**Homo sapiens OMA1 Metalloendopeptidase OMA1, mitochondrial**

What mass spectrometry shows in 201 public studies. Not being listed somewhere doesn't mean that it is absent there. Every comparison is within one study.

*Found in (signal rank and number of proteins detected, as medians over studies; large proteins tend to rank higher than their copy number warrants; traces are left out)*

* interventricular septum: no. 1300 of 5400 (1 study)
* lymphoma cell lines: no. 1800 of 9100 (1 study)
* heart left ventricle: no. 1600 of 6800 (2 studies, 1300 to 2000)
* colorectal cancer organoids: no. 1600 of 6400 (1 study)
* right atrial appendage: no. 1300 of 3900 (1 study)
* iPSC-derived macrophages: no. 2300 of 9100 (1 study)
* left ventricle: no. 1700 of 5000 (5 studies, 1300 to 2700)
* bile duct: no. 1700 of 4600 (1 study)
* skeletal muscle: no. 1700 of 4400 (4 studies, 1400 to 1800)
* skeletal muscle fibers: no. 1300 of 2400 (2 studies, 1100 to 1400)
* cardiac organoids: no. 2200 of 6600 (1 study)
* right ventricle myocardium: no. 1400 of 2600 (1 study)
* PANC-1 cells: no. 2700 of 8400 (3 studies, 1500 to 5500)
* RC-K8 cells: no. 2600 of 7800 (1 study)
* right atrium: no. 2200 of 5200 (2 studies, 2000 to 2300)
* left ventricle myocardium: no. 1500 of 2700 (1 study)
* OCI-Ly1 cells: no. 2700 of 7900 (1 study)
* muscle-tendon tissue: no. 1700 of 3000 (1 study)
* hepatocytes: no. 2200 of 4800 (4 studies, 1800 to 3100)
* myocardium: no. 2500 of 6000 (1 study)
* SK-BR-3 cells: no. 2500 of 5600 (1 study)
* T47D cells: no. 2500 of 5600 (1 study)
* regulatory T cells: no. 1900 of 3100 (1 study)
* Flp-In T-REx 293 cells: no. 3100 of 8300 (1 study)
* left atrium: no. 2500 of 5300 (1 study)
* ovarian tumor: no. 3300 of 8900 (1 study)
* kidney: no. 2400 of 4500 (1 study)
* N/TERT-1 keratinocytes: no. 3000 of 6900 (1 study)
* GAMG cells: no. 2900 of 6600 (1 study)
* valve interstitial cells: no. 3200 of 7600 (1 study)
* KYSE-270 cells: no. 3400 of 8300 (1 study)
* CD4+ T cells: no. 3300 of 7700 (1 study)
* conventional CD4+ T cells: no. 2100 of 3000 (1 study)
* heart: no. 2500 of 4300 (2 studies, 2400 to 2600)
* prostate cancer organoids: no. 3200 of 7100 (1 study)
* OV231 cells: no. 3300 of 7200 (1 study)
* renal proximal tubular epithelial cells: no. 3100 of 6400 (1 study)
* PEO1 cells: no. 3100 of 6300 (1 study)
* SUM159PT cells: no. 2900 of 5600 (2 studies, 2700 to 3200)
* kidney cortex: no. 3200 of 6200 (1 study)
* OVCAR-3 cells: no. 3800 of 8700 (2 studies, 2600 to 5000)
* LS180 cells: no. 4300 of 11000 (1 study)
* LS174T cells: no. 3200 of 6000 (1 study)
* soleus muscle: no. 2900 of 4700 (2 studies, 2000 to 3700)
* LNCaP cells: no. 3400 of 6600 (3 studies, 2100 to 5400)
* renal proximal tubular epithelial cells (Homo sapiens with BK polyomavirus): no. 3400 of 6400 (1 study)
* iPSC-derived cardiomyocytes: no. 4500 of 11000 (1 study)
* liver spheroids: no. 3300 of 5900 (1 study)
* H441 cells: no. 3800 of 7700 (2 studies, 3300 to 4300)
* liver: no. 3200 of 5100 (11 studies, middle half 2800 to 3400)
* 22Rv1 cells: no. 3500 of 6300 (2 studies, 3400 to 3600)
* Ramos cells: no. 3700 of 6800 (1 study)
* MCF10A cells: no. 3900 of 7500 (2 studies, 3100 to 4800)
* mammary xenograft tumor (Homo sapiens with Mus musculus): no. 4100 of 8100 (1 study)
* colon goblet cells: no. 3800 of 6800 (1 study)
* MDA-MB-468 cells: no. 4200 of 8200 (2 studies, 3200 to 5200)
* SaOS-2 cells: no. 3900 of 7000 (1 study)
* induced hepatocytes: no. 3600 of 5900 (1 study)
* colorectal tumor: no. 4700 of 10000 (1 study)
* D283 Med cells: no. 4600 of 9600 (1 study)
* peripheral blood leukemia cells: no. 3600 of 5700 (2 studies, 3500 to 3600)
* HEK293T cells: no. 4000 of 7200 (11 studies, middle half 3800 to 4600)
* RKO cells: no. 3700 of 5900 (1 study)
* bone marrow plasma cells: no. 3700 of 5900 (1 study)
* HAP1 cells: no. 4000 of 7100 (2 studies, 3400 to 4600)
* prostate cancer cells: no. 4700 of 9600 (1 study)
* peripheral blood AML blasts: no. 3600 of 5500 (1 study)
* jejunal enterocytes: no. 3800 of 6200 (1 study)
* MCF7 and T47D cells: no. 4200 of 7400 (1 study)
* kidney tubulointerstitium: no. 4000 of 6800 (1 study)
* synovial membrane: no. 4100 of 7000 (1 study)
* cultured adipocytes: no. 3800 of 6000 (1 study)
* patient-derived tumoroids: no. 4100 of 6600 (1 study)
* MIA PaCa-2 cells: no. 4100 of 6800 (5 studies, 4000 to 4900)
* LM3 cells: no. 3600 of 5300 (1 study)
* exocrine pancreas parenchyma: no. 3900 of 5900 (1 study)
* pancreas: no. 4000 of 6300 (2 studies, 3600 to 4400)
* K029A cells: no. 4100 of 6600 (1 study)
* THP-1 macrophages: no. 3800 of 5600 (4 studies, 3100 to 4400)
* PL-21 cells: no. 3900 of 5700 (1 study)
* THP-1 macrophages (Homo sapiens with Vaccinia virus): no. 4300 of 7200 (1 study)
* HaCaT cells: no. 4900 of 9000 (2 studies, 4200 to 5500)
* HT-29 cells: no. 4900 of 9100 (3 studies, 4200 to 5400)
* HMy2.C1R cells: no. 4500 of 7700 (1 study)
* Huh7 cells: no. 4400 of 7200 (1 study)
* mesangial cells: no. 4300 of 6800 (1 study)
* ARPE-19 cells: no. 4800 of 8300 (1 study)
* proximal tubular epithelial cells: no. 4200 of 6400 (1 study)
* pancreatic tumor: no. 4800 of 8200 (2 studies, 3800 to 5800)
* mobilized peripheral blood CD34+ cells: no. 4800 of 8300 (1 study)
* HPAC cells: no. 4200 of 6100 (1 study)
* Jurkat cells: no. 5000 of 8800 (2 studies, 4600 to 5500)
* thoracic aorta: no. 4400 of 6800 (1 study)
* hepatic stellate cells: no. 4300 of 6400 (1 study)
* OECM-1 cells: no. 4400 of 6700 (1 study)
* urothelial cells: no. 4700 of 7500 (1 study)
* AML cells: no. 4200 of 6000 (1 study)
* BT-474 cells: no. 4800 of 7700 (2 studies, 3900 to 5600)
* JJN-3 cells: no. 5000 of 8400 (1 study)
* urothelial cells (Homo sapiens with BK polyomavirus): no. 4700 of 7500 (1 study)
* leukemic stem/progenitor cells: no. 4900 of 7800 (1 study)
* osteosarcoma cells: no. 4700 of 7100 (1 study)
* K562 cells: no. 4700 of 7200 (6 studies, 970 to 5500)
* SK-MEL-28 cells: no. 5800 of 11000 (1 study)
* iPSC-derived endothelial cells: no. 4600 of 6700 (1 study)
* HEK293 cells: no. 5100 of 8200 (4 studies, 4500 to 5700)
* NCI-H929 cells: no. 5200 of 8500 (1 study)
* A549 cells: no. 5200 of 8700 (4 studies, 1600 to 6100)
* kidney tubular epithelial cells: no. 5400 of 9200 (1 study)
* SU.86.86 cells: no. 5100 of 7900 (1 study)
* HEK293 Flp-In cells: no. 5200 of 8400 (1 study)
* giant cell tumor of bone cells: no. 4800 of 7000 (1 study)
* T-ALL cells: no. 5000 of 7500 (1 study)
* bone marrow mesenchymal stem cells: no. 4900 of 7100 (1 study)
* osteoblasts: no. 4900 of 7100 (1 study)
* Calu-3 cells (Homo sapiens with Severe acute respiratory syndrome coronavirus 2): no. 5000 of 7400 (1 study)
* MDA-MB-231 cells: no. 5700 of 9500 (2 studies, 5400 to 6000)
* induced pluripotent stem cells: no. 5400 of 8500 (2 studies, 4400 to 6500)
* HT-1080 cells: no. 5600 of 8900 (1 study)
* DLD-1 cells: no. 5800 of 9300 (2 studies, 5300 to 6200)
* PSN1 cells: no. 5700 of 8900 (1 study)
* T-REx-293 cells: no. 5700 of 8900 (1 study)
* colon organoids: no. 5300 of 7500 (1 study)
* MM.1S cells: no. 5500 of 8300 (1 study)
* LS1034 cells: no. 5400 of 7900 (1 study)
* MCF7 cells: no. 5700 of 8600 (3 studies, 5600 to 6200)
* SEM cells: no. 5600 of 8100 (1 study)
* A375 cells: no. 5800 of 8500 (2 studies, 5500 to 6100)
* SW1463 cells: no. 5800 of 8600 (1 study)
* HCT116 cells: no. 6000 of 9000 (3 studies, 4800 to 6700)
* endothelial colony forming cells: no. 5800 of 8300 (1 study)
* embryoid bodies: no. 6300 of 9500 (1 study)
* SNU-C5 cells (Homo sapiens with Escherichia coli): no. 6200 of 9100 (1 study)
* head and neck squamous cell carcinoma tumor: no. 6400 of 9200 (1 study)
* 1321N1 cells: no. 7500 of 11000 (1 study)

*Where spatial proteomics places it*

* mitochondrion: NCI-H1568 cells, NCI-H1975 cells, NCI-H2009 cells, NCI-H727 cells, Flp-In 293 cells, liver, HEK293 cells, SGBS adipocytes
* mitochondrial membrane: HCC827 cells, MCF7 cells, NCI-H322 cells, U251 cells

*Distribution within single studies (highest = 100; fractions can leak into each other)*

* SK-BR-3 cells 100, HCC70 cells 76, MCF7 cells 62, LCC2 cells 59, down to BT-549 cells 42
* CAL-51 cells 100, T47D cells 99, HCC1419 cells 70, MCF7 cells 69, down to HCC38 cells 37
* HCC2157 cells 100, MDA-MB-468 cells 79, SUM185PE cells 72, MDA-MB-453 cells 69, down to HCC1599 cells 48
* hepatocytes 100, Kupffer cells 14, hepatic stellate cells 11, liver sinusoidal endothelial cells 1
* KYSE-270 cells 100, SU.86.86 cells 28, TT cells 2
* HEK293T cells 100, HCT116 cells 56, U2OS cells 34, RPE1 cells 34
* fractions of neural stem cells: whole 100, cytosol 86, nucleus 28
* fractions of MDA-MB-231 cells: motile vesicles 100, blebbisomes 84, large extracellular vesicles 18

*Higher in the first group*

* human 22Rv1 prostate cancer cells vs human RWPE-1 benign prostate epithelial cells; 22Rv1 prostate cancer cells vs benign RWPE-1 cells, both in MEM: 1.9-fold (n=3)
* microdissected parenchymal regions of pancreas from pancreatic ductal adenocarcinoma patients; neoplastic parenchyma vs histologically healthy acinar parenchyma: 3.2-fold (n=9)
* patient-derived GNS166 glioma stem cells cultured as adherent neural stem cell cultures; 5 µM FRB44 vs untreated: 2-fold (n=4)
* patient-derived GNS166 glioma stem cells cultured as adherent neural stem cell cultures; 5 µM FRB56 vs untreated: 2-fold (n=4)
* NP-40-soluble fraction of human IMR90 lung fibroblasts; replicative senescent vs proliferative: 1.5-fold (n=4)
* proliferative early-passage human IMR90 lung fibroblasts; Inflachromene (5 days) vs untreated: 1.8-fold (n=3)
* proliferative early-passage human IMR90 lung fibroblasts; serum starvation (0.01% FBS, 1 day) vs complete medium: 2.1-fold (n=3)
* induced hepatocytes differentiated from human iPSCs in culture vs human induced pluripotent stem cells; induced hepatocytes vs iPSCs, both control: 1.6-fold (n=5)
* fresh-frozen tumour tissue from patients with liver or bile duct cancers; hepatocellular carcinoma vs intrahepatic cholangiocarcinoma on normal liver: 3.7-fold (n=6)
* human LNCaP prostate cancer cells vs human RWPE-1 benign prostate epithelial cells; LNCaP prostate cancer cells vs benign RWPE-1 cells, both in MEM: 4.1-fold (n=3)
* human LNCaP cells grown in charcoal-stripped serum medium; 10 nM R1881 vs ethanol vehicle: 1.5-fold (n=3)
* human MCF7 breast cancer cells; long-term estrogen-deprived (LTED) cells in their own estrogen-free medium vs parental cells in normal medium: 1.6-fold (n=3)
* human OCI-Ly18 diffuse large B cell lymphoma cells; EZH2 inhibitor vs DMSO: 1.5-fold (n=4)
* human SH-SY5Y neuroblastoma cells; differentiation for 10 days vs undifferentiated, wild type: quantified only in WT differentiated 10 (n=3)

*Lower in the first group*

* human A375 melanoma cells; CR-1-31-B (10 nM, 36 h) vs DMSO: 1.6-fold (n=4)
* adrenal gland tissue from children; adrenocortical tumour vs normal adrenal tissue: 1.6-fold (n=32)
* differentiated polarized monolayers of human ARPE-19 cells; LPS (24 h) vs untreated: 1.3-fold (n=3)
* primary B cells isolated from human peripheral blood and cultured; EBV infection (2 days) vs uninfected: 1.5-fold (n=3)
* primary B cells isolated from human peripheral blood and cultured; EBV infection (4 days) vs uninfected: 1.8-fold (n=3)
* primary B cells isolated from human peripheral blood and cultured; EBV infection (7 days) vs uninfected: 2-fold (n=3)
* primary B cells isolated from human peripheral blood and cultured; EBV infection (14 days) vs uninfected: 1.8-fold (n=3)
* primary B cells isolated from human peripheral blood and cultured; EBV infection (28 days) vs uninfected: 1.7-fold (n=3)
* human Calu-3 cells; SARS-CoV-2 infection (24 h) vs mock: 1.3-fold (n=3)
* mitochondria isolated from cultured human cells; STOML2 knockout vs wild type: 2.2-fold (n=3)
* human D425 medulloblastoma cells; C7 (10 µM, 1 h) vs DMSO, both stimulated with bFGF: 1.8-fold (n=3)
* embryoid bodies differentiated from human H9 embryonic stem cells vs human H9 embryonic stem cells; embryoid body differentiation vs undifferentiated stem cells: 1.5-fold (n=3)
* human GSC456 glioblastoma stem cells; YRDC knockdown vs control knockdown, both in high threonine medium: 2.5-fold (n=4)
* human HEK293 cells; BI03058451 (1 µM, 24 h) vs DMSO: 1.4-fold (n=3)
* human HEK293 cells; cycloheximide (100 µg/ml, 24 h) vs DMSO: 1.3-fold (n=3)
* human HEK293 cells; CC-885 (1 µM, 24 h) vs DMSO: 1.3-fold (n=3)
* mitoplasts from human HEK293 cells; ATPAF1, ATPAF2 and FMC1 triple knockout vs wild type: 1.6-fold (n=2)
* human HT-1080 cells; NCGC-6782 (1 µM, 24 h) vs DMSO: 3-fold (n=4)
* human hiPSC-derived Ngn2-induced neurons vs human hiPSCs; Ngn2-induced neurons (18 days) vs hiPSCs: 5.2-fold (n=2)
* H9 human embryonic stem cells differentiating into induced neurons by NGN2 induction; day 4 vs day 0 of neuronal differentiation: 1.5-fold (n=2)
* H9 human embryonic stem cells differentiating into induced neurons by NGN2 induction; day 6 vs day 0 of neuronal differentiation: 2-fold (n=2)
* H9 human embryonic stem cells differentiating into induced neurons by NGN2 induction; day 8 vs day 0 of neuronal differentiation: 2.1-fold (n=2)
* H9 human embryonic stem cells differentiating into induced neurons by NGN2 induction; day 10 vs day 0 of neuronal differentiation: 2.3-fold (n=2)
* H9 human embryonic stem cells differentiating into induced neurons by NGN2 induction; day 12 vs day 0 of neuronal differentiation: 2.7-fold (n=2)
* human LNCaP cells; compound T (48 h) vs DMSO: 2.4-fold (n=3)
* human MCF10A cells; TGF-β1 (10 days) vs untreated: 1.3-fold (n=2)
* human NCI-H2030 lung cancer cells; CDS2 knockout vs control sgRNA: 2.2-fold (n=4)
* human PaTu-8902 pancreatic cancer cells; 500 nM brequinar (7 days) vs DMSO: 1.5-fold (n=3)
* human PaTu-8902 pancreatic cancer cells; 5 uM brequinar (7 days) vs DMSO: 2.5-fold (n=3)
* human induced pluripotent stem cell-derived retinal pigment epithelium monolayers; 48 h after enzymatic dissociation vs undissociated monolayer: 1.3-fold (n=3)
* in vitro differentiated human SGBS adipocytes; 10 µM TBBPA vs DMSO (4 days): 2.1-fold (n=4)
* in vitro differentiated human SGBS adipocytes; 10 µM TBBPA vs DMSO (8 days): 2.8-fold (n=4)
* in vitro differentiated human SGBS adipocytes; 10 µM TCBPA vs DMSO (8 days): 2.1-fold (n=4)
* human SKOV3-IP1 ovarian cancer cells; 500 nM decitabine vs untreated: 2.1-fold (n=3)
* human U251 glioblastoma cells under continuous temozolomide treatment; temozolomide for 6 days vs untreated: 1.7-fold (n=5)

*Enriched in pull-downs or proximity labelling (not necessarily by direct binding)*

* streptavidin pull-downs of BioID-labelled proteins from human Flp-In T-REx 293 cells; PIH1D1 BioID vs EGFP BioID, with FBS: quantified only in PIH1D1 FBS (n=3)
* streptavidin pull-downs of BioID-labelled proteins from human Flp-In T-REx 293 cells; PIH1D1 BioID vs EGFP BioID, starvation: quantified only in PIH1D1 starved (n=3)
* anti-FLAG pull-downs from human HEK293 cells; COX4-FLAG pull-down vs untagged control: quantified only in COX4-FLAG WT (n=3)
* Strep-Tactin pull-downs from human HEK293 Jump-In cells expressing Strep-HA tagged bait; SLC6A8 wild-type pull-down vs GFP alone: quantified only in SLC6A8 WT (n=2)
* StrepTactin pull-downs from doxycycline-induced human HEK 293 cells overexpressing a Strep-HA-tagged bait; SLC4A2 pull-down vs GFP alone: quantified only in SLC4A2 (n=2)
* anti-GFP BiCAP pull-downs from human HEK293T cells co-expressing V1 and V2 constructs; FAM134B BiCAP pull-down vs control vector pull-down, both with Torin 1: quantified only in FAM134B Torin (n=3)
* primary high-grade serous ovarian cancer cells derived from patient ascites and cultured ex vivo; 3D spheres enriched for cancer stem cells vs adherent 2D culture: 2.1-fold (n=10)

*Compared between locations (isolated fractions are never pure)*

* Homo sapiens CD4+ T cells; membrane/organelle fraction vs cytosol, resting cells: 4.1-fold higher (n=3)
* Homo sapiens; hepatic stellate cells vs hepatocytes: 8.9-fold lower (n=3)
* Homo sapiens; liver sinusoidal endothelial cells vs hepatocytes: 110-fold lower (n=3)
* extracellular vesicles from human MDA-MB-231 breast cancer cells; MoVes vs small EVs: quantified only in MoVes (n=3)
* human neural stem cells; nucleus vs whole cell input: 3.4-fold lower (n=4)
* human neural stem cells; nucleus vs cytosol: 3.1-fold lower (n=4)